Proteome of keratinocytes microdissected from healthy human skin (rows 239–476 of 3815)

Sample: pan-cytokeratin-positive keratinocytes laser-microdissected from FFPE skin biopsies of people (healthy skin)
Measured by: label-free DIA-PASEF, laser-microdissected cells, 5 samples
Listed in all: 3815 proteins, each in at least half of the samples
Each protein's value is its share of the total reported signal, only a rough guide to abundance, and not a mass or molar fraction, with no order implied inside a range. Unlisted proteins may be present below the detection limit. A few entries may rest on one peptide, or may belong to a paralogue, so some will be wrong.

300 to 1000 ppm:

| Gene | Accession |
| --- | --- |
| ABCB6 | Q9NP58 |
| ACADVL | P49748 |
| ACAT1 | P24752 |
| ACTR1A | P61163 |
| ACTR3 | P61158 |
| ADK | P55263 |
| AHCY | P23526 |
| AK2 | P54819 |
| AK3 | Q9UIJ7 |
| ALDH3A2 | P51648 |
| ALMS1 | Q8TCU4 |
| APRT | P07741 |
| ARPC1A | Q92747 |
| ATP5PO | P48047 |
| CAPG | P40121 |
| CAPZA1 | P52907 |
| CAPZA2 | P47755 |
| CAPZB | P47756 |
| CASP14 | P31944 |
| CAST | P20810 |
| CAT | P04040 |
| CCT2 | P78371 |
| CCT4 | P50991 |
| CCT5 | P48643 |
| CCT6A | P40227 |
| CCT7 | Q99832 |
| CD9 | P21926 |
| COL17A1 | Q9UMD9 |
| CPNE3 | O75131 |
| CSE1L | P55060 |
| CTSD | P07339 |
| DCD | P81605 |
| DDX1 | Q92499 |
| DDX17 | Q92841 |
| DYNC1H1 | Q14204 |
| DYNLL1/DYNLL2 | P63167 |
| EEF1A2 | Q05639 |
| EEF1D | P29692 |
| EIF4A3 | P38919 |
| EIF4B | P23588 |
| ETFB | P38117 |
| FAM83H | Q6ZRV2 |
| FAT3 | Q8TDW7 |
| FAU | P62861 |
| FBLL1 | A6NHQ2 |
| FLNA | P21333 |
| FLNB | O75369 |
| GDI2 | P50395 |
| GFUS | Q13630 |
| GLO1 | Q04760 |
| GLOD4 | Q9HC38 |
| GLUD1 | P00367 |
| GNAI3 | P08754 |
| GNB2 | P62879 |
| GOT2 | P00505 |
| GPNMB | Q14956 |
| H2AZ1/H2AZ2 | P0C0S5 |
| H2BC1 | Q96A08 |
| HADHA | P40939 |
| HAS1 | Q92839 |
| HK1 | P19367 |
| HLA-G | P17693 |
| HMGA1 | P17096 |
| HNRNPA3 | P51991 |
| HNRNPF | P52597 |
| HSD17B10 | Q99714 |
| HSPD1 | P10809 |
| IAH1 | Q2TAA2 |
| IDH2 | P48735 |
| ITGB1 | P05556 |
| KATNAL2 | Q8IYT4 |
| KHSRP | Q92945 |
| KRT73 | Q86Y46 |
| KRT76 | Q01546 |
| LAD1 | O00515 |
| LDHB | P07195 |
| LMNB2 | Q03252 |
| LY6D | Q14210 |
| MAL2 | Q969L2 |
| MAPK1 | P28482 |
| MDH1 | P40925 |
| MVP | Q14764 |
| MYL12B/MYL12A | O14950 |
| NAGK | Q9UJ70 |
| NDUFS1 | P28331 |
| NME1 | P15531 |
| NONO | Q15233 |
| PA2G4 | Q9UQ80 |
| PCBP1 | Q15365 |
| PDCD4 | Q53EL6 |
| PDCD6IP | Q8WUM4 |
| PDIA3 | P30101 |
| PDLIM1 | O00151 |
| PHB2 | Q99623 |
| PPA1 | Q15181 |
| PRDX3 | P30048 |
| PRKDC | P78527 |
| PSMA5 | P28066 |
| PSMB1 | P20618 |
| PSME1 | Q06323 |
| PTBP1 | P26599 |
| RAB14 | P61106 |
| RAB1B | Q9H0U4 |
| RALY | Q9UKM9 |
| RBMX | P38159 |
| RPL14 | P50914 |
| RPL18 | Q07020 |
| RPL19 | P84098 |
| RPL23 | P62829 |
| RPL24 | P83731 |
| RPL27 | P61353 |
| RPL30 | P62888 |
| RPL35A | P18077 |
| RPL4 | P36578 |
| RPL7A | P62424 |
| RPLP0 | P05388 |
| RPS10 | P46783 |
| RPS16 | P62249 |
| RPS28 | P62857 |
| SARNP | P82979 |
| SDC1 | P18827 |
| SERPINA10 | Q9UK55 |
| SET | Q01105 |
| SLC25A3 | Q00325 |
| SNRNP70 | P08621 |
| SNRPD2 | P62316 |
| SNRPD3 | P62318 |
| SOD2 | P04179 |
| SPTBN1 | Q01082 |
| SPTBN2 | O15020 |
| SRSF3 | P84103 |
| TALDO1 | P37837 |
| TCP1 | P17987 |
| TKT | P29401 |
| TMPO | P42167 |
| TNKS1BP1 | Q9C0C2 |
| TPPP3 | Q9BW30 |
| TRIM28 | Q13263 |
| UBA1 | P22314 |
| USP21 | Q9UK80 |
| VAT1 | Q99536 |
| VCL | P18206 |
| VPS35 | Q96QK1 |
| WDR1 | O75083 |
| YBX3 | P16989 |
| YWHAB | P31946 |

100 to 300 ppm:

| Gene name | Accession |
| --- | --- |
| ACTR2 | P61160 |
| AKR1C1 | Q04828 |
| ALYREF | Q86V81 |
| APEX1 | P27695 |
| ARPC2 | O15144 |
| ATP6V1A | P38606 |
| BANF1 | O75531 |
| CAND1 | Q86VP6 |
| CAPNS2 | Q96L46 |
| CASP9 | P55211 |
| CBR3 | O75828 |
| CCDC198 | Q9NVL8 |
| CCT8 | P50990 |
| CDC42 | P60953 |
| CDH1 | P12830 |
| CIRBP | Q14011 |
| COL6A3 | P12111 |
| COX4I1 | P13073 |
| COX5B | P10606 |
| COX6C | P09669 |
| CSTA | P01040 |
| CSTB | P04080 |
| CTTN | Q14247 |
| CYFIP1 | Q7L576 |
| DCTN2 | Q13561 |
| DDB1 | Q16531 |
| DECR1 | Q16698 |
| DHX9 | Q08211 |
| DLD | P09622 |
| DSG3 | P32926 |
| ECH1 | Q13011 |
| EIF3E | P60228 |
| EIF4G1 | Q04637 |
| EML2 | O95834 |
| EPRS1 | P07814 |
| FABP5 | Q01469 |
| FUBP1 | Q96AE4 |
| G3BP1 | Q13283 |
| GSTO1 | P78417 |
| H1-10 | Q92522 |
| HBA1 | P69905 |
| HDGF | P51858 |
| HNRNPAB | Q99729 |
| HNRNPH1 | P31943 |
| HNRNPL | P14866 |
| HSPA2 | P54652 |
| HSPA9 | P38646 |
| IDH1 | O75874 |
| IGKV3-7/IGKV3D-7/IGKV3-15 | A0A075B6H7 |
| KRT12 | Q99456 |
| KRT25 | Q7Z3Z0 |
| KRT36 | O76013 |
| LTA4H | P09960 |
| MIF | P14174 |
| MYH14 | Q7Z406 |
| NEDD8 | Q15843 |
| PABPC1 | P11940 |
| PDHA1 | P08559 |
| PFKP | Q01813 |
| PNRC1 | Q12796 |
| POLE | Q07864 |
| PPIB | P23284 |
| PSMB6 | P28072 |
| PYGB | P11216 |
| PYGL | P06737 |
| RAB10 | P61026 |
| RARS1 | P54136 |
| RBM3 | P98179 |
| ROM1 | Q03395 |
| RPL10 | P27635 |
| RPL18A | Q02543 |
| RPL22 | P35268 |
| RPL3 | P39023 |
| RPL34 | P49207 |
| RPL38 | P63173 |
| RPLP2 | P05387 |
| RPN1 | P04843 |
| RPS3A | P61247 |
| RPS5 | P46782 |
| SERBP1 | Q8NC51 |
| SHMT2 | P34897 |
| SND1 | Q7KZF4 |
| SNRPN | P63162 |
| SORD | Q00796 |
| SRSF7 | Q16629 |
| STIP1 | P31948 |
| SUB1 | P53999 |
| TAPBP | O15533 |
| TKTL2 | Q9H0I9 |
| TSPO | P30536 |
| TWF1 | Q12792 |
| UQCRFS1 | P47985 |